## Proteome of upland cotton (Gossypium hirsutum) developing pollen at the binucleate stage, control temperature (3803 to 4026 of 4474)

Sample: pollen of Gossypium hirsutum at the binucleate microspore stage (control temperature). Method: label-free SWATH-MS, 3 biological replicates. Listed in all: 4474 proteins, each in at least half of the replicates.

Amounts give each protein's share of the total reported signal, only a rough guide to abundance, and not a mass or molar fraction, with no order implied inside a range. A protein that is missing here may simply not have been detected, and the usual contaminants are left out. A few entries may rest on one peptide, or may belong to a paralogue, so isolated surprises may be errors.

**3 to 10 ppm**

| Symbol | Protein id | Name |
| --- | --- | --- |
| A0A1U8HS58 | A0A1U8HS58 |  |
| A0A1U8I1Q4 | A0A1U8I1Q4 |  |
| A0A1U8IGV5 | A0A1U8IGV5 |  |
| A0A1U8IZ48 | A0A1U8IZ48 |  |
| A0A1U8K0R4 | A0A1U8K0R4 |  |
| A0A1U8K6E4 | A0A1U8K6E4 |  |
| A0A1U8K6G8 | A0A1U8K6G8 |  |
| A0A1U8LPG5 | A0A1U8LPG5 |  |
| A0A1U8M3V5 | A0A1U8M3V5 |  |
| A0A1U8MBI1 | A0A1U8MBI1 |  |
| A0A1U8MQT6 | A0A1U8MQT6 |  |
| A0A1U8N3E2 | A0A1U8N3E2 |  |
| A0A1U8N4Q7 | A0A1U8N4Q7 |  |
| A0A1U8N4X3 | A0A1U8N4X3 |  |
| A0A1U8NJ39 | A0A1U8NJ39 |  |
| A0A1U8NVX0 | A0A1U8NVX0 |  |
| A0A1U8NZF8 | A0A1U8NZF8 |  |
| A0A1U8P249 | A0A1U8P249 |  |
| A0A1U8P8V4 | A0A1U8P8V4 |  |
| A0A1U8PP83 | A0A1U8PP83 |  |
| A0A2U7S5E3 | A0A2U7S5E3 | non-specific serine/threonine protein kinase |
| clpP | H9LIC0 | ATP-dependent Clp protease proteolytic subunit |
| COMT2 | E4W5X9 | Caffeic acid 3-O-methyltransferase |
| CPR2 | C0LLU5 | NADPH--cytochrome P450 reductase |
| D9J066 | D9J066 | beta-ketoacyl-[acyl-carrier-protein] synthase I |
| LOC107886536 | A0A1U8HIW2 | Paramyosin |
| LOC107887968 | A0A1U8HNP2 | Protein AGENET DOMAIN (AGD)-CONTAINING P1 |
| LOC107888376 | A0A1U8HVH9 | Replication protein A 32 kDa subunit A isoform X2 |
| LOC107888701 | A0A1U8HQP6 | Glyceraldehyde-3-phosphate dehydrogenase |
| LOC107888752 | A0A1U8HWW7 | Mitochondrial import receptor subunit TOM20 |
| LOC107889602 | A0A1U8I047 | 60S ribosomal protein L12-3 |
| LOC107890549 | A0A1U8HWW6 | hydroxyacylglutathione hydrolase |
| LOC107890612 | A0A1U8I325 | Probable ADP-ribosylation factor GTPase-activating protein AGD9 isoform X1 |
| LOC107890703 | A0A1U8I3D7 | Uncharacterized protein isoform X2 |
| LOC107890897 | A0A1U8HYA8 | 26S proteasome regulatory subunit 6B homolog |
| LOC107891097 | A0A1U8I677 | UDP-glucose:glycoprotein glucosyltransferase |
| LOC107891107 | A0A1U8I685 | Interactor of constitutive active ROPs 2, chloroplastic isoform X1 |
| LOC107891346 | A0A1U8I5W8 | Septin and tuftelin-interacting protein 1 homolog 1 |
| LOC107891724 | A0A1U8I1G9 | Phospholipid-transporting ATPase |
| LOC107891874 | A0A1U8I213 | Bifunctional 3-dehydroquinate dehydratase/shikimate dehydrogenase, chloroplastic |
| LOC107893116 | A0A1U8ICL1 | Large ribosomal subunit protein uL3c |
| LOC107893548 | A0A1U8ICN3 | Isocitrate dehydrogenase [NADP] |
| LOC107894067 | A0A1U8IEK2 | Probable protein arginine N-methyltransferase 6 |
| LOC107895466 | A0A1U8IK39 | asparagine--tRNA ligase |
| LOC107896296 | A0A1U8IFS0 | Copper transport protein ATX1 |
| LOC107896446 | S5G619 | Annexin |
| LOC107896773 | A0A1U8IMC1 | U5 small nuclear ribonucleoprotein 40 kDa protein |
| LOC107896796 | A0A1U8IP15 | Lysine--tRNA ligase |
| LOC107897011 | A0A1U8IN58 | 5'-nucleotidase SurE-like |
| LOC107897258 | A0A1U8IQI0 | DNA polymerase delta subunit 3 |
| LOC107898830 | A0A1U8ITY4 | ABC transporter I family member 20 |
| LOC107898883 | A0A1U8IU48 | Serine/threonine-protein phosphatase |
| LOC107898974 | A0A1U8IUE7 | Uncharacterized protein isoform X5 |
| LOC107899649 | A0A1U8IX01 | V-type proton ATPase subunit G |
| LOC107900724 | A0A1U8IV17 | Clustered mitochondria protein homolog |
| LOC107900856 | A0A1U8IVG5 | AT-hook motif nuclear-localized protein |
| LOC107901779 | A0A1U8IZ71 | 16 kDa subunit of oxygen evolving system of photosystem II |
| LOC107903943 | A0A1U8J5Q3 | Microtubule-associated protein 70-4 |
| LOC107904778 | A0A1U8JDI2 | Protein M7 |
| LOC107905916 | A0A1U8JD26 | Aminomethyltransferase |
| LOC107905976 | A0A1U8JD76 | Endoplasmic reticulum oxidoreductin-1-like |
| LOC107907036 | A0A1U8JHC4 | 17.6 kDa class II heat shock protein |
| LOC107909511 | A0A1U8JQK9 | Small heat shock protein, chloroplastic |
| LOC107910566 | A0A1U8JUK7 | ABC transporter B family member 11 |
| LOC107910864 | A0A1U8JZW3 | Metalloendoproteinase 1 |
| LOC107910972 | A0A1U8JVS7 | Importin subunit alpha |
| LOC107912014 | A0A1U8JZ75 | Probable methyltransferase PMT27 |
| LOC107912592 | A0A1U8K1C8 | acetyl-CoA C-acyltransferase |
| LOC107912607 | A0A1U8K5W1 | Splicing factor ESS-2 homolog |
| LOC107912809 | A0A1U8K6R6 | Uncharacterized protein |
| LOC107912942 | A0A1U8K2Q5 | Delta(3,5)-Delta(2,4)-dienoyl-CoA isomerase, peroxisomal |
| LOC107913171 | A0A1U8K3V4 | Single-stranded DNA-binding protein |
| LOC107914182 | A0A1U8K7K1 | Glyceraldehyde-3-phosphate dehydrogenase |
| LOC107914398 | A0A1U8K8G2 | Uncharacterized protein At5g64816-like |
| LOC107914696 | A0A1U8K9M3 | Plant UBX domain-containing protein 11 |
| LOC107915056 | A0A1U8KFB6 | Probable alpha,alpha-trehalose-phosphate synthase [UDP-forming] 11 |
| LOC107915169 | A0A1U8KBG1 | NADH dehydrogenase [ubiquinone] 1 alpha subcomplex subunit 6 |
| LOC107915288 | A0A1U8KG62 | Pectinesterase inhibitor domain-containing protein |
| LOC107915775 | A0A1U8KIB7 | Dihydrolipoamide acetyltransferase component of pyruvate dehydrogenase complex |
| LOC107916408 | A0A1U8KF60 | 25.3 kDa vesicle transport protein |
| LOC107917786 | A0A1U8KJF2 | 50S ribosomal protein L24, chloroplastic |
| LOC107918341 | A0A1U8KRP0 | Ras-related protein RABA1f |
| LOC107918492 | A0A1U8KS65 | Sm-like protein LSM7 |
| LOC107918951 | A0A1U8KNI8 | RING-type E3 ubiquitin transferase |
| LOC107920020 | A0A1U8KW53 | Zeta-carotene desaturase |
| LOC107920044 | A0A1U8KRG6 | Uncharacterized hydrolase YugF |
| LOC107920051 | A0A1U8KVI7 | Biotin carboxyl carrier protein of acetyl-CoA carboxylase |
| LOC107920064 | A0A1U8KRG0 | BZIP transcription factor 29 |
| LOC107920212 | A0A1U8KW43 | Uncharacterized protein At2g17340 isoform X1 |
| LOC107920341 | A0A1U8KSQ9 | Serine/arginine-rich splicing factor SC35 |
| LOC107920519 | A0A1U8KTF4 | SUPPRESSOR OF ABI3-5 |
| LOC107920537 | A0A1U8KXL4 | Nuclear transport factor 2 |
| LOC107920589 | A0A1U8KXV6 | Ubiquitin receptor RAD23 |
| LOC107920885 | A0A1U8KUN4 | cAMP-regulated phosphoprotein 19-related protein |
| LOC107921779 | A0A1U8L265 | WD repeat-containing protein 74 |
| LOC107922107 | A0A1U8L323 | Uncharacterized protein |
| LOC107922481 | A0A1U8L025 | Stomatin-like protein 2, mitochondrial |
| LOC107922952 | A0A1U8L1V1 | Protein CURVATURE THYLAKOID 1B, chloroplastic |
| LOC107923076 | A0A1U8L6K6 | Photosystem I reaction center subunit IV B, chloroplastic |
| LOC107923881 | A0A1U8L824 | Rho-N domain-containing protein 1, chloroplastic |
| LOC107924205 | A0A1U8L5Z9 | Serine/arginine-rich splicing factor 11 |
| LOC107924637 | A0A1U8LB88 | Glycine cleavage system H protein |
| LOC107924745 | A0A1U8L887 | ATP-dependent Clp protease proteolytic subunit |
| LOC107925211 | A0A1U8LD85 | Monothiol glutaredoxin-S17 |
| LOC107925641 | A0A1U8LB61 | ubiquitinyl hydrolase 1 |
| LOC107925838 | A0A1U8LFW1 | Ankyrin repeat and SAM domain-containing protein 6 isoform X1 |
| LOC107925839 | A0A1U8LBS8 | Ankyrin repeat and SAM domain-containing protein 6 |
| LOC107925873 | A0A1U8LFE3 | WD repeat-containing protein 70 |
| LOC107926414 | A0A1U8LHV5 | Pectinesterase |
| LOC107926717 | A0A1U8LEV5 | malate dehydrogenase |
| LOC107926947 | A0A1U8LJM4 | fructose-bisphosphate aldolase |
| LOC107927068 | A0A1U8LK44 | 60S ribosomal protein L22-2 |
| LOC107927123 | A0A1U8LGD2 | Probable polygalacturonase |
| LOC107927239 | A0A1U8LGS5 | Uncharacterized protein isoform X1 |
| LOC107927284 | A0A1U8LKY4 | Acyl-CoA-binding domain-containing protein 4 |
| LOC107927595 | A0A1U8LLX4 | LOW QUALITY PROTEIN: SUN domain-containing protein 2 |
| LOC107927755 | A0A1U8LIB4 | 26S proteasome non-ATPase regulatory subunit 1 homolog |
| LOC107927951 | A0A1U8LN17 | Ubiquitin recognition factor in ER-associated degradation protein 1 isoform X1 |
| LOC107928093 | A0A1U8LNH6 | DNA-directed RNA polymerase subunit |
| LOC107928375 | A0A1U8LKM5 | Ribokinase |
| LOC107928401 | A0A1U8LNS3 | Elongation factor 1-gamma |
| LOC107928528 | A0A1U8LKY6 | Protein FAM136A |
| LOC107930179 | A0A1U8LRP7 | Thylakoid lumenal 17.4 kDa protein, chloroplastic |
| LOC107930650 | A0A1U8LX95 | 60S ribosomal protein L12-3 |
| LOC107930732 | A0A1U8LTP0 | Uncharacterized protein isoform X1 |
| LOC107931196 | A0A1U8LYZ3 | T-complex protein 1 subunit eta |
| LOC107932446 | A0A1U8LZJ2 | THO complex subunit 4A isoform X1 |
| LOC107932461 | A0A1U8LZI7 | Transcription factor ABORTED MICROSPORES isoform X2 |
| LOC107932667 | A0A1U8M099 | Protein PAT1 homolog isoform X1 |
| LOC107932874 | A0A1U8M113 | Complex III subunit II |
| LOC107933243 | A0A1U8M270 | Ribosomal protein L19 |
| LOC107933373 | A0A1U8M2P0 | Cleavage and polyadenylation specificity factor subunit 6 |
| LOC107933567 | A0A1U8M3C2 | Tobamovirus multiplication protein 2A |
| LOC107934546 | A0A1U8M6P5 | Stemmadenine O-acetyltransferase |
| LOC107934682 | A0A1U8MAS1 | Protein transport protein Sec61 subunit alpha |
| LOC107935023 | A0A1U8MBV9 | Protein TIC 21, chloroplastic |
| LOC107935079 | A0A1U8M8H3 | U2 small nuclear ribonucleoprotein B'' 2 |
| LOC107936255 | A0A1U8MC77 | Pre-mRNA-splicing factor SLU7 |
| LOC107936318 | A0A1U8MCK4 | UPF0664 stress-induced protein C29B12.11c |
| LOC107937214 | A0A1U8MIZ1 | Serine/threonine-protein phosphatase |
| LOC107937699 | A0A1U8MKU0 | N-terminal kinase-like protein isoform X3 |
| LOC107937982 | A0A1U8MLU1 | DNA replication licensing factor MCM5 |
| LOC107938152 | A0A1U8MIP8 | SKP1-like protein |
| LOC107938280 | A0A1U8MJA8 | 50S ribosomal protein L13, chloroplastic |
| LOC107938391 | A0A1U8MN41 | Transcription initiation factor TFIID subunit 7 isoform X2 |
| LOC107938483 | A0A1U8MJZ9 | 50S ribosomal protein L7/L12 |
| LOC107938830 | A0A1U8ML59 | Protein CREG2 |
| LOC107939077 | A0A1U8MM16 | procollagen-proline 4-dioxygenase |
| LOC107939266 | A0A1U8MR79 | Peroxidase |
| LOC107939683 | A0A1U8MSL7 | La-related protein 6B |
| LOC107940331 | A0A1U8MQY0 | NifU-like protein 2, chloroplastic |
| LOC107940993 | A0A1U8MWR5 | Heat shock factor-binding protein isoform X1 |
| LOC107941344 | A0A1U8MXX6 | Ras GTPase-activating protein-binding protein 2-like |
| LOC107941453 | A0A1U8MY84 | glycerophosphodiester phosphodiesterase |
| LOC107942875 | A0A1U8N527 | Zinc finger Ran-binding domain-containing protein 2 |
| LOC107944192 | A0A1U8N6M4 | Phospholipid:diacylglycerol acyltransferase 1 |
| LOC107945119 | A0A1U8N671 | L-galactose dehydrogenase |
| LOC107945295 | A0A1U8NAC2 | Bifunctional purine biosynthesis protein PurH |
| LOC107946002 | A0A1U8N9L9 | ATP-dependent Clp protease proteolytic subunit |
| LOC107946587 | A0A1U8NBT5 | Protein-L-isoaspartate O-methyltransferase |
| LOC107946741 | A0A1U8NCD4 | Ferredoxin C 2, chloroplastic |
| LOC107946848 | A0A1U8NFS4 | RING-type E3 ubiquitin transferase |
| LOC107947203 | A0A1U8NE16 | Vacuolar protein sorting-associated protein 26A |
| LOC107947204 | A0A1U8NE33 | Molybdate-anion transporter |
| LOC107947359 | A0A1U8NI17 | Arabinosyltransferase XEG113 |
| LOC107947571 | A0A1U8NII7 | glucan endo-1,3-beta-D-glucosidase |
| LOC107948231 | A0A1U8NGU2 | RNA helicase |
| LOC107948371 | A0A1U8NH43 | Translin |
| LOC107948426 | A0A1U8NHA2 | DNA polymerase delta small subunit |
| LOC107948762 | A0A1U8NLI3 | non-specific serine/threonine protein kinase |
| LOC107948782 | A0A1U8NLL0 | Multiple organellar RNA editing factor 8, chloroplastic/mitochondrial |
| LOC107949073 | A0A1U8NJU6 | 50S ribosomal protein L12, chloroplastic |
| LOC107949750 | A0A1U8NM96 | Protein CHAPERONE-LIKE PROTEIN OF POR1, chloroplastic |
| LOC107949792 | A0A1U8NME2 | PLASMODESMATA CALLOSE-BINDING PROTEIN 2 |
| LOC107950468 | A0A1U8NS78 | non-specific serine/threonine protein kinase |
| LOC107950543 | A0A1U8NPZ5 | Norbelladine synthase |
| LOC107950566 | A0A1U8NQ24 | LOW QUALITY PROTEIN: protein EXPORTIN 1A |
| LOC107950632 | A0A1U8NPU3 | carotenoid 9,10-dioxygenase |
| LOC107950659 | A0A1U8NQB4 | Intracellular protein transport protein USO1-like |
| LOC107951345 | A0A1U8NV36 | Biotin carboxylase |
| LOC107951850 | A0A1U8NU37 | Protein ROOT HAIR DEFECTIVE 3 homolog |
| LOC107952038 | A0A1U8NXH0 | Aspartic proteinase Asp1 |
| LOC107952725 | A0A1U8NWY8 | Mitochondrial import receptor subunit TOM9-2 |
| LOC107952737 | A0A1U8NZA1 | Photosystem II reaction center Psb28 protein |
| LOC107953939 | A0A1U8P1A3 | Protein DJ-1 homolog D |
| LOC107954353 | A0A1U8P2E4 | protein disulfide-isomerase |
| LOC107954437 | A0A1U8P2Y8 | Cytochrome b5 |
| LOC107954729 | A0A1U8P6L5 | Elongation factor Ts, mitochondrial |
| LOC107955064 | A0A1U8P7J3 | AUGMIN subunit 2 |
| LOC107955231 | A0A1U8P5R9 | U6 snRNA-associated Sm-like protein LSm5 |
| LOC107955241 | A0A1U8P5F9 | 60S ribosomal protein L13a-4 |
| LOC107955304 | A0A1U8P5Z2 | indole-3-glycerol-phosphate synthase |
| LOC107955394 | A0A1U8P8T9 | Chloroplast envelope quinone oxidoreductase homolog |
| LOC107955681 | A0A1U8P6Z1 | Uncharacterized protein YwbO |
| LOC107957008 | A0A1U8P9V0 | Phosducin-like protein 3 |
| LOC107957149 | A0A1U8PA41 | Ureidoglycolate hydrolase-like |
| LOC107957157 | A0A1U8PA62 | Protein TONNEAU 1a |
| LOC107957249 | A0A1U8PAI2 | Remorin |
| LOC107957367 | A0A1U8PDM2 | ATPase GET3B isoform X1 |
| LOC107957631 | A0A1U8PBU6 | Protein MOS2 |
| LOC107957961 | A0A1U8PD10 | 50S ribosomal protein L31 |
| LOC107958153 | A0A1U8PDQ2 | Protein DCL homolog, chloroplastic |
| LOC107958490 | A0A1U8PF23 | Protein FAM32A-like |
| LOC107959013 | A0A1U8PJH0 | Exosome complex component RRP41-like |
| LOC107959074 | A0A1U8PJZ1 | Probable NOT transcription complex subunit VIP2 isoform X5 |
| LOC107959211 | A0A1U8PHK1 | RuvB-like helicase |
| LOC107959505 | A0A1U8PIQ5 | Flavonol synthase/flavanone 3-hydroxylase isoform X1 |
| LOC107959747 | A0A1U8PJL1 | ABC transporter B family member 27 |
| LOC107959857 | A0A1U8PMQ9 | 50S ribosomal protein L12, chloroplastic |
| LOC107959900 | A0A1U8PMW1 | ABC transporter G family member 6 |
| LOC107959928 | A0A1U8PK63 | Chaperone protein dnaJ 15 |
| LOC107960181 | A0A1U8PNP0 | KxDL motif-containing protein 1 |
| LOC107960338 | A0A1U8PLV1 | 26S proteasome non-ATPase regulatory subunit 1 homolog |
| LOC107961287 | A0A1U8PRI2 | UPF0098 protein CPn_0877/CP_0992/CPj0877/CpB0906 |
| LOC107961874 | A0A1U8PQV0 | Pectate lyase |
| LOC107961912 | A0A1U8PT85 | F-actin-capping protein subunit alpha |
| LOC107961981 | A0A1U8PR56 | N6-mAMP deaminase isoform X1 |
| LOC107962253 | A0A1U8PSA8 | Guanylate-binding protein 1 |
| LOC107962818 | A0A1U8PWU5 | Desumoylating isopeptidase 1 |
| LOC107963818 | A0A1U8PXB3 | ABC transporter B family member 25, mitochondrial |
| LOC107963840 | A0A1U8PXE7 | 6-phosphofructo-2-kinase/fructose-2, 6-bisphosphatase isoform X1 |
| psaC | H9LGZ5 | Photosystem I iron-sulfur center |
| psbE | H9LIA2 | Cytochrome b559 subunit alpha |
| ycf3 | H9LF28 | Photosystem I assembly protein Ycf3 |